# NCU03690, Importin beta-2 subunit, Neurospora crassa [Q1K804]

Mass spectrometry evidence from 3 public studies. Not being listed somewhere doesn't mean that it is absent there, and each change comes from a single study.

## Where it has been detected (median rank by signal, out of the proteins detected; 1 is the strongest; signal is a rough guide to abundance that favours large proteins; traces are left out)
conidia [#690 of 3600 (1 study)]
cultured cells [#680 of 3200 (2 studies, 500 to 860)]
mycelium [#1100 of 3600 (1 study)]